**FSHR Follicle-stimulating hormone receptor, Homo sapiens**

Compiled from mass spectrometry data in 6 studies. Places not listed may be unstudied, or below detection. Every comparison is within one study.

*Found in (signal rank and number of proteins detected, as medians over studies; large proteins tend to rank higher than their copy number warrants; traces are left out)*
- SW1463 cells [no. 2500 of 8600 (1 study)]
- H441 cells [no. 2400 of 7600 (1 study)]
- iPSC-derived cardiomyocytes [no. 4800 of 11000 (1 study)]

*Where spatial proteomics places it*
- nucleus (UniProt gives cell membrane) [SGBS preadipocytes]

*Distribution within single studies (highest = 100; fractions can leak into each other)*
- HEK293T cells 100, Jurkat cells 79, SK-N-AS cells 62, CAL-33 cells 15
- stromal vascular fraction 100, white adipose tissue 22

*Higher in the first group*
- human induced pluripotent stem cells 201B7 vs human dermal fibroblasts HDF1388 in culture | iPSC 201B7 vs parental dermal fibroblasts | quantified only in iPSC (n=3)

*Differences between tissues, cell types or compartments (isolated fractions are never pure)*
- Homo sapiens | whole adipose tissue vs stromal vascular fraction | 4× lower (n=7)